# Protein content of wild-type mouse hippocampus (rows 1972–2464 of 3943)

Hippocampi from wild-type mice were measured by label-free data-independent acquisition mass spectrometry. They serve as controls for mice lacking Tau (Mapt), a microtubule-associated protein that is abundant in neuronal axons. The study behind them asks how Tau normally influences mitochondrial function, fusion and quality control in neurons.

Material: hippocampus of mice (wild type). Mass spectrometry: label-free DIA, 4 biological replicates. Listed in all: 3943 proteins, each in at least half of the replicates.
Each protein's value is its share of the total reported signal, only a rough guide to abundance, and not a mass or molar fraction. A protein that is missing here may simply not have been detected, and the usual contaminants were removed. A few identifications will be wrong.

Gene	Amount (ppm)
Wdfy3	34
Spart	34
Myg1	34
Thrap3	34
Ecpas	34
Carmil2	34
Stxbp5l	34
Acads	34
Ppil1	34
Ctss	34
Aip	34
Gnpda2	34
Nefh	34
Rabggtb	34
Osbpl3	34
Alg2	34
Lmna	34
Nos1	34
Wdr20	34
Rab8a	34
Lcp1	34
Cryzl1	34
Rpl21	33
Hmox2	33
Nck1	33
Acat2	33
Chmp1b1	33
Stk38l	33
Rpl3	33
Ube3c	33
Exoc3	33
Gcdh	33
Pdxdc1	33
Mccc2	33
Gcn1	33
Qars1	33
Dnajb11	33
Chn1	33
Snrpb2	33
Luzp1	33
Msra	33
Uqcrfs1	33
Rhog	33
Plcl1	33
Alcam	33
Ccdc43	33
Srsf5	33
Hip1	33
Flna	33
Gpt	33
Acss2	33
Cyld	32
Dynlrb1	32
Dek	32
Nrbp2	32
Ctps1	32
Osbpl2	32
Cbx5	32
Mog	32
Slc25a11	32
Acss1	32
Atg16l1	32
Comt	32
Ocrl	32
Pmpca	32
Ccar1	32
Rraga	32
Ythdf1	32
Elmo2	32
Asah1	32
Synrg	32
Acad9	32
Flnb	32
Dctn5	32
Apbb1	32
Pdcd5	32
Vps25	32
Araf	32
Gtf2i	32
Gnaz	32
Vps13c	32
Hsd17b11	31
Ptk2	31
Ddi2	31
Pvalb	31
Man2c1	31
Amer2	31
Nfs1	31
Mccc1	31
Brox	31
Fhit	31
Anln	31
Arhgap26	31
Hnrnpul1	31
Rpl22l1	31
Nrbp1	31
Dgkz	31
Crabp1	31
Carm1	31
Crip1	31
Eif5b	31
Inpp5f	31
Mthfd1l	31
Armc1	31
Elavl4/Elavl2	31
Kyat1	31
Mlf2	30
Cep170b	30
Ctsa	30
Iscu	30
Trappc9	30
Gfus	30
Fsd1l	30
Palm	30
Vps11	30
Chkb	30
Sgsm1	30
Snx30	30
Rabep1	30
Phf5a	30
Ehbp1	30
Chd4	30
Srsf7	30
Mboat7	30
Acad8	30
Shc3	30
Dip2c	30
Eif2a	30
Cyth2	30
Srp14	30
Rgs10	30
Uqcrb	30
Cnpy3	30
Arl6	30
Acp6	30
Armc6	30
Ncoa7	30
Gak	30
Aldh1a7	29
Mob2	29
Tmed10	29
Trnt1	29
Rimbp2	29
Qki	29
Acy1	29
Zmat2	29
Rpl9	29
QNG1	29
Vps16	29
Srp9	29
Nudcd1	29
Cyc1	29
Csnk1d	29
Gpd2	29
Ctnnd1	29
Katnb1	29
Copg2	29
Dag1	29
Rps8	29
Pycr2	29
Fam151b	29
Ube2d3	29
Clasp1	29
Mical3	29
Ilf2	29
Cadps2	29
Arl1	29
Suox	29
Taco1	29
Pfdn6	29
Lmcd1	29
Bag6	29
Gnas	29
Slc30a3	29
Lamp5	29
Cert1	29
Ate1	29
Acot11	28
Llgl1	28
Rmdn1	28
Snx32	28
Elavl1	28
Ethe1	28
Znf330	28
Nt5c3a	28
Gde1	28
Vipas39	28
Atxn2	28
Prrt2	28
Tmed2	28
Arhgap23	28
Vps18	28
Bola2	28
Adam23	28
Zer1	28
Ipo9	28
Gys1	28
Ppih	28
Rimoc1	28
Cbl	28
Sptbn4	28
Ubl5	28
Prkar1b	28
Uggt1	28
Akt3	28
Osgep	28
Rasgrf1	28
Rasgrf2	28
Arpp21	28
Tmem33	28
Ubtf	28
Ndufs2	28
Armc8	28
Nif3l1	28
Rpl7a	28
Chmp7	28
Snta1	28
Akr1b7	27
Dhrs4	27
Rpl11	27
Cog2	27
Mt1	27
Lman1	27
Cpne2	27
Sf3a1	27
Ampd3	27
Prpf40a	27
Raph1	27
Itih3	27
Prrc2a	27
Lysmd1	27
Lrrfip1	27
Shroom2	27
Apip	27
Ddx46	27
Tango2	27
Pcsk2	27
Rbm25	27
Atg5	27
Ctnna2	27
Srpk2	27
Cfdp1	27
Hnrnpdl	27
Sart3	27
Sars2	27
Arfgap2	27
Apoa1	27
Fry	27
Rbm8a	27
Rufy1	27
Gstt1	27
Hsdl2	27
Tbc1d13	27
Sparcl1	27
Pde4b	27
Bcap29	27
Osbpl6	27
Sfxn5	27
Tbce	27
Ube2f	26
Ccdc93	26
Alyref	26
Cntfr	26
Hacd3	26
Ccs	26
Atp2b4	26
Mpc1	26
Atg13	26
Lin7b	26
Tbcd	26
Ighg2b	26
Tbc1d15	26
Ublcp1	26
Brcc3	26
Cdc16	26
Wnk2	26
Rcn2	26
Babam1	26
Trim32	26
Fmnl1	26
Q91WE4	26
Eps15l1	26
Golga3	26
Magoh/Magohb	26
Ogfr	26
Hmbs	26
Mmut	26
Arfip2	26
Slc24a2	26
Oplah	26
Abcf2	26
Gatad2b	26
Adam22	26
Uchl5	26
Plbd2	26
Fbxo21	26
Tanc1	26
Pcbp3	26
Fgf12	26
Scyl2	25
RO60	25
Gipc1	25
Lrp1	25
Dtymk	25
Nav1	25
Snu13	25
Rer1	25
Brd4	25
Cirbp	25
Dock3	25
Rragc	25
Arfgef3	25
Enpp6	25
Slc2a13	25
Ddhd2	25
Xpo5	25
Rab2b	25
Vti1a	25
Hint2	25
Ttr	25
Usp8	25
Elp4	25
Cnot1	25
Csk	25
Lnpk	25
Ttc7b	25
Kcmf1	25
Rpsa	25
Ubash3b	25
Gsdme	25
Cast	25
Smchd1	25
Rab4a	25
Lrrc40	25
Vac14	25
Ppp2r2d	24
Fnbp1l	24
Dmwd	24
Acin1	24
Herc4	24
Cadm4	24
Cpped1	24
Rbfox3	24
Snf8	24
Clpp	24
Rfk	24
Rab4b	24
Babam2	24
Synpo	24
Cit	24
Pmpcb	24
Stk25	24
Ube2r2	24
Hycc2	24
Coa7	24
Tanc2	24
Gng3	24
Hdac4	24
Rpl7	24
Zwint	24
Nrxn1	24
Trappc2	24
Itpk1	24
G3bp1	24
Ubqln2	24
C3	24
Nqo2	24
Rpl35a	24
Tigar	24
Cntnap2	24
Cops8	24
Htatsf1	24
Cab39l	24
Lyrm4	24
Sorbs2	23
Kazn	23
Gfm1	23
Akap12	23
Washc2	23
Bsg	23
Ap3b1	23
Ubxn4	23
Pgrmc1	23
Nceh1	23
Dab2ip	23
Acot2	23
Mast3	23
Exoc6	23
Atg12	23
Dgki	23
Pdp1	23
Lgmn	23
Ppm1g	23
Usp24	23
Mob1a/Mob1b	23
Csnk1a1	23
Cic	23
Trappc3	23
Dvl1	23
Rexo2	23
Lsm2	23
Ric8a	23
Stxbp5	23
Doc2b	23
Ctnnbl1	23
Nrdc	23
Dis3l2	23
Sorbs1	23
Heatr5b	23
Ighm	23
Pde6d	23
Rlbp1	23
Adcy5	23
Eif3f	22
Erlin2	22
Kif5a	22
Cfh	22
Arih1	22
Rpl28	22
Psmf1	22
Dock1	22
Csdc2	22
Rbm26	22
Tkfc	22
Prps1l1	22
Tnpo1	22
Srsf11	22
Timp2	22
Dpp8	22
Rundc3a	22
Rbsn	22
Vps52	22
Ipcef1	22
Ica1	22
Dlgap1	22
Eml1	22
Ilkap	22
Rab12	22
Pdcd6	22
Dip2a	22
Dtx3	22
Tbc1d9b	22
Snrpc	22
Gdpd1	22
Rprd1a	22
Rtn4ip1	22
Praf2	22
Apba1	22
Dnal1	22
Rab11fip5	22
Agpat1	22
Upf1	22
Gfpt1	22
Ythdf2	22
Uqcc2	22
Fbxl15	22
Sf3a3	22
Dpcd	22
Snx15	22
Kyat3	21
Serpine2	21
Rpl24	21
Hsd17b4	21
Trap1	21
Elp1	21
Cadm1	21
Paox	21
Mon2	21
Cryzl2	21
Adnp	21
Kctd16	21
Ddah2	21
Ak2	21
Prrc1	21
M6pr	21
Pnck	21
Numb	21
Tns3	21
Arfip1	21
Khdrbs3	21
Smc1a	21
Uchl3	21
Rbm3	21
Cpt2	21
Isca1	21
Slc4a4	21
Trappc12	21
Rabgap1l	21
Hpcal1	21
Cc2d1a	21
Sh3kbp1	21
Ermn	21
Gfer	21